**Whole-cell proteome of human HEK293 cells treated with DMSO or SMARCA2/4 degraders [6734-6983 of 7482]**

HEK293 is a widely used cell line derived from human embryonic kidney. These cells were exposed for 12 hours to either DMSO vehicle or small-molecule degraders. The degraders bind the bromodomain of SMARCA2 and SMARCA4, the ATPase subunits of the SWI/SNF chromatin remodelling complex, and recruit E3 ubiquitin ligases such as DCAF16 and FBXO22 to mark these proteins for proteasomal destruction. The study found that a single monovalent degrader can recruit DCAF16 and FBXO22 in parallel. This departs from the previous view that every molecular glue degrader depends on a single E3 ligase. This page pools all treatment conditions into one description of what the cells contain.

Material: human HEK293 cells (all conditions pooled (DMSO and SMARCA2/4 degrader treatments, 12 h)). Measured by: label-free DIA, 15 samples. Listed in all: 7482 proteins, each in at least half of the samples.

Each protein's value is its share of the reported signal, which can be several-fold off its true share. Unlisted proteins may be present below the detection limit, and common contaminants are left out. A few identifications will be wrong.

6734. RPS6KB2, Ribosomal protein S6 kinase beta-2 — 6 ppm, found in 14 of 15
6735. TDG, G/T mismatch-specific thymine DNA glycosylase — 6 ppm, found in 12 of 15
6736. MITD1, MIT domain-containing protein 1 — 6 ppm, found in 12 of 15
6737. BEND7, BEN domain-containing protein 7 — 6 ppm, found in 14 of 15
6738. AMZ2, Archaemetzincin-2 — 6 ppm, found in 14 of 15
6739. ANKIB1, Ankyrin repeat and IBR domain-containing protein 1 — 5.9 ppm, found in 14 of 15
6740. SPPL3, Signal peptide peptidase-like 3 — 5.9 ppm, found in 11 of 15
6741. PHAF1, Phagosome assembly factor 1 — 5.9 ppm, found in 13 of 15
6742. RAB30, Ras-related protein Rab-30 — 5.9 ppm, found in 11 of 15
6743. WNT5A, Protein Wnt-5a — 5.9 ppm, found in 14 of 15
6744. MED28, Mediator of RNA polymerase II transcription subunit 28 — 5.9 ppm, found in 10 of 15
6745. HOXA5, Homeobox protein Hox-A5 — 5.9 ppm
6746. FOSL2, Fos-related antigen 2 — 5.9 ppm, found in 13 of 15
6747. NCKAP5L, Nck-associated protein 5-like — 5.9 ppm, found in 13 of 15
6748. TBC1D8B, TBC1 domain family member 8B — 5.9 ppm, found in 9 of 15
6749. TMEM186, Transmembrane protein 186 — 5.9 ppm, found in 11 of 15
6750. PKN3, Serine/threonine-protein kinase N3 — 5.9 ppm, found in 14 of 15
6751. ZNF646, Zinc finger protein 646 — 5.9 ppm
6752. PIGM, GPI alpha-1,4-mannosyltransferase I, catalytic subunit — 5.9 ppm, found in 11 of 15
6753. NTN1, Netrin-1 — 5.9 ppm
6754. AVL9, Late secretory pathway protein AVL9 homolog — 5.9 ppm
6755. DCAF5, DDB1- and CUL4-associated factor 5 — 5.9 ppm
6756. KCTD18, BTB/POZ domain-containing protein KCTD18 — 5.9 ppm, found in 8 of 15
6757. PLEKHG1, Pleckstrin homology domain-containing family G member 1 — 5.9 ppm, found in 14 of 15
6758. GPC6, Glypican-6 — 5.9 ppm, found in 14 of 15
6759. REV3L, DNA polymerase zeta catalytic subunit — 5.9 ppm, found in 12 of 15
6760. ARHGEF16, Rho guanine nucleotide exchange factor 16 — 5.8 ppm, found in 12 of 15
6761. ENSEMBL:ENSBTAP00000023402 — 5.8 ppm, found in 8 of 15
6762. ZFP36L2, mRNA decay activator protein ZFP36L2 — 5.8 ppm, found in 12 of 15
6763. MBOAT1, Membrane-bound glycerophospholipid O-acyltransferase 1 — 5.8 ppm
6764. CDC7, Cell division cycle 7-related protein kinase — 5.8 ppm
6765. ARG1, Arginase-1 — 5.8 ppm, found in 10 of 15
6766. SMG5, Nonsense-mediated mRNA decay factor SMG5 — 5.8 ppm, found in 11 of 15
6767. PJA2, E3 ubiquitin-protein ligase Praja-2 — 5.8 ppm
6768. SLC25A44, Solute carrier family 25 member 44 — 5.8 ppm
6769. NMT2, Glycylpeptide N-tetradecanoyltransferase 2 — 5.8 ppm, found in 14 of 15
6770. TMEM219, Insulin-like growth factor-binding protein 3 receptor — 5.8 ppm, found in 10 of 15
6771. FAM76A, Protein FAM76A — 5.7 ppm, found in 14 of 15
6772. CHST3, Carbohydrate sulfotransferase 3 — 5.7 ppm, found in 13 of 15
6773. KIF3B, Kinesin-like protein KIF3B — 5.7 ppm
6774. SCYL3, Protein-associating with the carboxyl-terminal domain of ezrin — 5.7 ppm, found in 13 of 15
6775. BIN3, Bridging integrator 3 — 5.7 ppm, found in 13 of 15
6776. ENTPD7, Ectonucleoside triphosphate diphosphohydrolase 7 — 5.7 ppm, found in 12 of 15
6777. FRA10AC1, Protein FRA10AC1 — 5.7 ppm, found in 11 of 15
6778. PGAP1, GPI inositol-deacylase — 5.7 ppm, found in 14 of 15
6779. RGPD1/RGPD2, RANBP2-like and GRIP domain-containing protein 1 — 5.7 ppm, found in 12 of 15
6780. ZNF280C, Zinc finger protein 280C — 5.7 ppm
6781. TACC2, Transforming acidic coiled-coil-containing protein 2 — 5.7 ppm
6782. GGNBP2, Gametogenetin-binding protein 2 — 5.7 ppm, found in 11 of 15
6783. ATPSCKMT, ATP synthase subunit C lysine N-methyltransferase — 5.7 ppm, found in 12 of 15
6784. PPP1R15B, Protein phosphatase 1 regulatory subunit 15B — 5.7 ppm
6785. AGMAT, Guanidino acid hydrolase, mitochondrial — 5.7 ppm, found in 12 of 15
6786. DYNC2I1, Cytoplasmic dynein 2 intermediate chain 1 — 5.7 ppm, found in 13 of 15
6787. TOM1L1, TOM1-like protein 1 — 5.6 ppm
6788. ACSL6, Long-chain-fatty-acid--CoA ligase 6 — 5.6 ppm, found in 12 of 15
6789. STAT2, Signal transducer and activator of transcription 2 — 5.6 ppm, found in 12 of 15
6790. SMARCAL1, SWI/SNF-related matrix-associated actin-dependent regulator of chromatin subfamily A-like protein 1 — 5.6 ppm, found in 12 of 15
6791. MIER2, Mesoderm induction early response protein 2 — 5.6 ppm, found in 14 of 15
6792. ITPK1, Inositol-tetrakisphosphate 1-kinase — 5.6 ppm, found in 10 of 15
6793. USP32, Ubiquitin carboxyl-terminal hydrolase 32 — 5.6 ppm, found in 14 of 15
6794. WDR37, WD repeat-containing protein 37 — 5.6 ppm
6795. ZSCAN21, Zinc finger and SCAN domain-containing protein 21 — 5.6 ppm, found in 11 of 15
6796. FANCL, E3 ubiquitin-protein ligase FANCL — 5.6 ppm, found in 11 of 15
6797. CALCOCO1, Calcium-binding and coiled-coil domain-containing protein 1 — 5.6 ppm
6798. CBLB, E3 ubiquitin-protein ligase CBL-B — 5.6 ppm, found in 9 of 15
6799. CEP192, Centrosomal protein of 192 kDa — 5.6 ppm
6800. USP54, Ubiquitin carboxyl-terminal hydrolase 54 — 5.6 ppm, found in 14 of 15
6801. SLC2A8, Solute carrier family 2, facilitated glucose transporter member 8 — 5.6 ppm, found in 10 of 15
6802. FLCN, Folliculin — 5.6 ppm, found in 13 of 15
6803. ZFAND5, AN1-type zinc finger protein 5 — 5.6 ppm
6804. EGFLAM, Pikachurin — 5.6 ppm, found in 12 of 15
6805. DCAF10, DDB1- and CUL4-associated factor 10 — 5.5 ppm
6806. C4A/C4B, Complement C4-A — 5.5 ppm, found in 8 of 15
6807. RAPGEF1, Rap guanine nucleotide exchange factor 1 — 5.5 ppm
6808. HEMK2, Methyltransferase HEMK2 — 5.5 ppm, found in 11 of 15
6809. MED31, Mediator of RNA polymerase II transcription subunit 31 — 5.5 ppm, found in 14 of 15
6810. TRAF3IP1, TRAF3-interacting protein 1 — 5.5 ppm, found in 13 of 15
6811. MPZL2, Myelin protein zero-like protein 2 — 5.5 ppm, found in 11 of 15
6812. KRIT1, Krev interaction trapped protein 1 — 5.5 ppm
6813. SH2B1, SH2B adapter protein 1 — 5.5 ppm, found in 14 of 15
6814. PICK1, PRKCA-binding protein — 5.5 ppm
6815. TMEM132A, Transmembrane protein 132A — 5.5 ppm
6816. INIP, SOSS complex subunit C — 5.4 ppm
6817. SH3GL2, Endophilin-A1 — 5.4 ppm, found in 11 of 15
6818. ABHD14B, Putative protein-lysine deacylase ABHD14B — 5.4 ppm, found in 13 of 15
6819. OAF, Out at first protein homolog — 5.4 ppm, found in 13 of 15
6820. TSTD1, Thiosulfate:glutathione sulfurtransferase — 5.4 ppm, found in 11 of 15
6821. FLRT3, Leucine-rich repeat transmembrane protein FLRT3 — 5.4 ppm, found in 13 of 15
6822. DVL1/DVL1P1, Segment polarity protein dishevelled homolog DVL-1 — 5.4 ppm
6823. BLTP3B, Bridge-like lipid transfer protein family member 3B — 5.4 ppm, found in 14 of 15
6824. DUS1L, tRNA-dihydrouridine(16/17) synthase [NAD(P)(+)]-like — 5.4 ppm, found in 14 of 15
6825. RMI2, RecQ-mediated genome instability protein 2 — 5.4 ppm, found in 11 of 15
6826. CWF19L2, CWF19-like protein 2 — 5.4 ppm, found in 13 of 15
6827. OCC1, Overexpressed in colon carcinoma 1 protein — 5.4 ppm, found in 14 of 15
6828. PLCB4, 1-phosphatidylinositol 4,5-bisphosphate phosphodiesterase beta-4 — 5.4 ppm, found in 10 of 15
6829. PXN, Paxillin — 5.4 ppm, found in 14 of 15
6830. FBXO3, F-box only protein 3 — 5.4 ppm, found in 11 of 15
6831. DTX3L, E3 ubiquitin-protein ligase DTX3L — 5.4 ppm, found in 13 of 15
6832. COL2A1, Collagen alpha-1(II) chain — 5.4 ppm, found in 13 of 15
6833. HNMT, Histamine N-methyltransferase — 5.4 ppm, found in 12 of 15
6834. WHR1, Winged helix repair factor 1 — 5.4 ppm, found in 13 of 15
6835. DYNC2I2, Cytoplasmic dynein 2 intermediate chain 2 — 5.4 ppm
6836. ZNF22, Zinc finger protein 22 — 5.4 ppm, found in 11 of 15
6837. DDHD1, Phospholipase DDHD1 — 5.4 ppm, found in 14 of 15
6838. PHF1, PHD finger protein 1 — 5.4 ppm, found in 14 of 15
6839. NOCT, Nocturnin — 5.4 ppm, found in 13 of 15
6840. TMEM268, Transmembrane protein 268 — 5.4 ppm, found in 12 of 15
6841. ATG2A, Autophagy-related protein 2 homolog A — 5.3 ppm, found in 12 of 15
6842. UBR3, E3 ubiquitin-protein ligase UBR3 — 5.3 ppm
6843. GEN1, Flap endonuclease GEN homolog 1 — 5.3 ppm
6844. MED7, Mediator of RNA polymerase II transcription subunit 7 — 5.3 ppm, found in 13 of 15
6845. TRAPPC14, Trafficking protein particle complex subunit 14 — 5.3 ppm
6846. SH3D19, SH3 domain-containing protein 19 — 5.3 ppm, found in 13 of 15
6847. YIPF2, Protein YIPF2 — 5.3 ppm, found in 12 of 15
6848. MICU3, Calcium uptake protein 3, mitochondrial — 5.3 ppm, found in 11 of 15
6849. CRACD, Capping protein-inhibiting regulator of actin dynamics — 5.3 ppm
6850. SESN2, Sestrin-2 — 5.3 ppm
6851. DHX32, Putative pre-mRNA-splicing factor ATP-dependent RNA helicase DHX32 — 5.3 ppm
6852. LRP10, Low-density lipoprotein receptor-related protein 10 — 5.3 ppm, found in 14 of 15
6853. HMBOX1, Homeobox-containing protein 1 — 5.3 ppm
6854. IFRD2, Interferon-related developmental regulator 2 — 5.3 ppm, found in 11 of 15
6855. RUNDC1, RUN domain-containing protein 1 — 5.3 ppm, found in 13 of 15
6856. FOXP1, Forkhead box protein P1 — 5.3 ppm, found in 13 of 15
6857. LIMD1, LIM domain-containing protein 1 — 5.3 ppm
6858. FAM185A, Protein FAM185A — 5.3 ppm
6859. SLC16A7, Monocarboxylate transporter 2 — 5.3 ppm, found in 14 of 15
6860. DONSON, Protein downstream neighbor of Son — 5.3 ppm, found in 12 of 15
6861. MSANTD2, Myb/SANT-like DNA-binding domain-containing protein 2 — 5.3 ppm, found in 11 of 15
6862. GFOD1, Glucose-fructose oxidoreductase domain-containing protein 1 — 5.3 ppm, found in 13 of 15
6863. ZBTB34, Zinc finger and BTB domain-containing protein 34 — 5.3 ppm, found in 14 of 15
6864. CABLES1, CDK5 and ABL1 enzyme substrate 1 — 5.2 ppm, found in 12 of 15
6865. DENND6A, Protein DENND6A — 5.2 ppm
6866. CCDC28A, Coiled-coil domain-containing protein 28A — 5.2 ppm, found in 12 of 15
6867. POLR1H, DNA-directed RNA polymerase I subunit RPA12 — 5.2 ppm, found in 14 of 15
6868. INPP5B, Type II inositol 1,4,5-trisphosphate 5-phosphatase — 5.2 ppm, found in 13 of 15
6869. ALKBH4, Alpha-ketoglutarate-dependent dioxygenase alkB homolog 4 — 5.2 ppm, found in 11 of 15
6870. PIR, Pirin — 5.2 ppm, found in 10 of 15
6871. ZSCAN18, Zinc finger and SCAN domain-containing protein 18 — 5.2 ppm, found in 13 of 15
6872. UBAP1, Ubiquitin-associated protein 1 — 5.2 ppm, found in 8 of 15
6873. MAPKAP1, Target of rapamycin complex 2 subunit MAPKAP1 — 5.2 ppm, found in 11 of 15
6874. FOXJ3, Forkhead box protein J3 — 5.2 ppm, found in 14 of 15
6875. ERCC5, DNA excision repair protein ERCC-5 — 5.2 ppm, found in 13 of 15
6876. MED13L, Mediator of RNA polymerase II transcription subunit 13-like — 5.2 ppm, found in 13 of 15
6877. IFNAR1, Interferon alpha/beta receptor 1 — 5.2 ppm, found in 11 of 15
6878. GLCCI1, Glucocorticoid-induced transcript 1 protein — 5.2 ppm, found in 10 of 15
6879. GAB1, GRB2-associated-binding protein 1 — 5.2 ppm
6880. MICALL2, MICAL-like protein 2 — 5.1 ppm
6881. TLE4, Transducin-like enhancer protein 4 — 5.1 ppm, found in 10 of 15
6882. ZNF316, Zinc finger protein 316 — 5.1 ppm, found in 14 of 15
6883. RNASEH1, Ribonuclease H1 — 5.1 ppm
6884. INPP1, Inositol polyphosphate 1-phosphatase — 5.1 ppm, found in 11 of 15
6885. PARP8, Protein mono-ADP-ribosyltransferase PARP8 — 5.1 ppm, found in 11 of 15
6886. MTM1, Myotubularin — 5.1 ppm, found in 12 of 15
6887. SDC4, Syndecan-4 — 5.1 ppm
6888. REPIN1, DNA-binding protein REPIN1 — 5.1 ppm
6889. NCOR2, Nuclear receptor corepressor 2 — 5.1 ppm, found in 14 of 15
6890. RAPH1, Ras-associated and pleckstrin homology domains-containing protein 1 — 5.1 ppm
6891. NECTIN3, Nectin-3 — 5.1 ppm
6892. ZMYND11, Zinc finger MYND domain-containing protein 11 — 5.1 ppm, found in 11 of 15
6893. R3HDM1, R3H domain-containing protein 1 — 5.1 ppm
6894. NUDT7, Peroxisomal coenzyme A diphosphatase NUDT7 — 5.1 ppm, found in 13 of 15
6895. CAPG, Macrophage-capping protein — 5.1 ppm, found in 14 of 15
6896. JADE1, Protein Jade-1 — 5.1 ppm
6897. CSGALNACT2, Chondroitin sulfate N-acetylgalactosaminyltransferase 2 — 5.1 ppm, found in 12 of 15
6898. RBPMS2, RNA-binding protein with multiple splicing 2 — 5.1 ppm, found in 12 of 15
6899. RMI1, RecQ-mediated genome instability protein 1 — 5.1 ppm
6900. CAMKK1, Calcium/calmodulin-dependent protein kinase kinase 1 — 5.1 ppm, found in 12 of 15
6901. SPTB, Spectrin beta chain, erythrocytic — 5.1 ppm, found in 13 of 15
6902. SSH2, Protein phosphatase Slingshot homolog 2 — 5.1 ppm
6903. RCOR2, REST corepressor 2 — 5.1 ppm, found in 13 of 15
6904. USP1, Ubiquitin carboxyl-terminal hydrolase 1 — 5 ppm, found in 14 of 15
6905. WDFY3, WD repeat and FYVE domain-containing protein 3 — 5 ppm
6906. PPM1H, Protein phosphatase 1H — 5 ppm, found in 11 of 15
6907. CRTC2, CREB-regulated transcription coactivator 2 — 5 ppm, found in 12 of 15
6908. CAMK4, Calcium/calmodulin-dependent protein kinase type IV — 5 ppm, found in 13 of 15
6909. NPTX1, Neuronal pentraxin-1 — 5 ppm, found in 11 of 15
6910. CUL9, Cullin-9 — 5 ppm, found in 12 of 15
6911. TCEA2, Transcription elongation factor A protein 2 — 5 ppm, found in 14 of 15
6912. TGS1, Trimethylguanosine synthase — 5 ppm, found in 14 of 15
6913. ZMAT5, Zinc finger matrin-type protein 5 — 5 ppm, found in 11 of 15
6914. MYBL2, Myb-related protein B — 5 ppm, found in 14 of 15
6915. TRIM38, E3 ubiquitin-protein ligase TRIM38 — 5 ppm, found in 13 of 15
6916. AGGF1, Angiogenic factor with G patch and FHA domains 1 — 5 ppm, found in 14 of 15
6917. EXO1, Exonuclease 1 — 5 ppm, found in 13 of 15
6918. ULK1, Serine/threonine-protein kinase ULK1 — 4.9 ppm
6919. ZNF618, Zinc finger protein 618 — 4.9 ppm
6920. SCRN2, Secernin-2 — 4.9 ppm, found in 8 of 15
6921. LIN37, Protein lin-37 homolog — 4.9 ppm, found in 11 of 15
6922. NUDT15, Nucleotide triphosphate diphosphatase NUDT15 — 4.9 ppm, found in 8 of 15
6923. ASXL2, Putative Polycomb group protein ASXL2 — 4.9 ppm
6924. TUBGCP5, Gamma-tubulin complex component 5 — 4.9 ppm, found in 14 of 15
6925. FBXO10, F-box only protein 10 — 4.9 ppm, found in 13 of 15
6926. HMCES, Abasic site processing protein HMCES — 4.9 ppm, found in 14 of 15
6927. CXCR4, C-X-C chemokine receptor type 4 — 4.9 ppm, found in 14 of 15
6928. HPS3, BLOC-2 complex member HPS3 — 4.9 ppm, found in 10 of 15
6929. ATXN1, Ataxin-1 — 4.9 ppm, found in 12 of 15
6930. CGRRF1, Cell growth regulator with RING finger domain protein 1 — 4.9 ppm, found in 14 of 15
6931. IFT88, Intraflagellar transport protein 88 homolog — 4.9 ppm, found in 14 of 15
6932. CASTOR2, Cytosolic arginine sensor for mTORC1 subunit 2 — 4.9 ppm, found in 11 of 15
6933. CDAN1, Codanin-1 — 4.9 ppm
6934. MASTL, Serine/threonine-protein kinase greatwall — 4.9 ppm, found in 13 of 15
6935. ENTPD6, Ectonucleoside triphosphate diphosphohydrolase 6 — 4.8 ppm, found in 12 of 15
6936. PLEKHF1, Pleckstrin homology domain-containing family F member 1 — 4.8 ppm, found in 10 of 15
6937. DGCR2, Integral membrane protein DGCR2/IDD — 4.8 ppm, found in 10 of 15
6938. CEP120, Centrosomal protein of 120 kDa — 4.8 ppm, found in 14 of 15
6939. LPAR1, Lysophosphatidic acid receptor 1 — 4.8 ppm, found in 14 of 15
6940. TLCD1, TLC domain-containing protein 1 — 4.8 ppm, found in 11 of 15
6941. CLEC16A, Protein CLEC16A — 4.8 ppm
6942. PXDC1, PX domain-containing protein 1 — 4.8 ppm, found in 13 of 15
6943. CENPK, Centromere protein K — 4.8 ppm, found in 11 of 15
6944. SGMS2, Phosphatidylcholine:ceramide cholinephosphotransferase 2 — 4.8 ppm, found in 11 of 15
6945. ATF1, Cyclic AMP-dependent transcription factor ATF-1 — 4.8 ppm, found in 10 of 15
6946. LAMC2, Laminin subunit gamma-2 — 4.8 ppm
6947. ARID4A, AT-rich interactive domain-containing protein 4A — 4.8 ppm, found in 13 of 15
6948. PRPF39, Pre-mRNA-processing factor 39 — 4.7 ppm, found in 10 of 15
6949. TFE3, Transcription factor E3 — 4.7 ppm, found in 12 of 15
6950. SLC16A3, Monocarboxylate transporter 4 — 4.7 ppm, found in 12 of 15
6951. COX10, Protoheme IX farnesyltransferase, mitochondrial — 4.7 ppm, found in 10 of 15
6952. COA8, Cytochrome c oxidase assembly factor 8 — 4.7 ppm, found in 12 of 15
6953. ELP4, Elongator complex protein 4 — 4.7 ppm
6954. FERMT3, Fermitin family homolog 3 — 4.7 ppm, found in 11 of 15
6955. TFAP4, Transcription factor AP-4 — 4.7 ppm, found in 14 of 15
6956. THBS1, Thrombospondin-1 — 4.6 ppm, found in 12 of 15
6957. DOP1A, Protein DOP1A — 4.6 ppm, found in 11 of 15
6958. IBTK, Inhibitor of Bruton tyrosine kinase — 4.6 ppm, found in 13 of 15
6959. PIK3CA, Phosphatidylinositol 4,5-bisphosphate 3-kinase catalytic subunit alpha isoform — 4.6 ppm, found in 12 of 15
6960. ZHX2, Zinc fingers and homeoboxes protein 2 — 4.6 ppm, found in 12 of 15
6961. PIGB, GPI alpha-1,2-mannosyltransferase 3 — 4.6 ppm, found in 11 of 15
6962. KANK1, KN motif and ankyrin repeat domain-containing protein 1 — 4.6 ppm, found in 13 of 15
6963. ATXN7, Ataxin-7 — 4.6 ppm
6964. PTPN3, Tyrosine-protein phosphatase non-receptor type 3 — 4.6 ppm
6965. ZC3H3, Zinc finger CCCH domain-containing protein 3 — 4.6 ppm
6966. HPDL, 4-hydroxyphenylpyruvate dioxygenase-like protein — 4.6 ppm
6967. ADIPOR1, Adiponectin receptor protein 1 — 4.6 ppm, found in 11 of 15
6968. CARD10, Caspase recruitment domain-containing protein 10 — 4.6 ppm, found in 12 of 15
6969. FANCB, Fanconi anemia group B protein — 4.6 ppm, found in 10 of 15
6970. ANKRD26, Ankyrin repeat domain-containing protein 26 — 4.6 ppm, found in 14 of 15
6971. GSTT2/GSTT2B, Glutathione S-transferase theta-2 — 4.6 ppm, found in 10 of 15
6972. ZNF275, Zinc finger protein 275 — 4.6 ppm, found in 13 of 15
6973. PNMA8A, Paraneoplastic antigen-like protein 8A — 4.5 ppm, found in 14 of 15
6974. CHST7, Carbohydrate sulfotransferase 7 — 4.5 ppm, found in 14 of 15
6975. ARIH2, E3 ubiquitin-protein ligase ARIH2 — 4.5 ppm
6976. CPA4, Carboxypeptidase A4 — 4.5 ppm, found in 12 of 15
6977. CRCP, DNA-directed RNA polymerase III subunit RPC9 — 4.5 ppm, found in 11 of 15
6978. NUDT2, Bis(5'-nucleosyl)-tetraphosphatase [asymmetrical] — 4.5 ppm, found in 9 of 15
6979. CTSH, Pro-cathepsin H — 4.5 ppm
6980. RAD54L2, Helicase ARIP4 — 4.5 ppm
6981. PIGL, N-acetylglucosaminyl-phosphatidylinositol de-N-acetylase — 4.5 ppm, found in 9 of 15
6982. MARF1, Meiosis regulator and mRNA stability factor 1 — 4.5 ppm, found in 11 of 15
6983. WDR25, WD repeat-containing protein 25 — 4.5 ppm, found in 12 of 15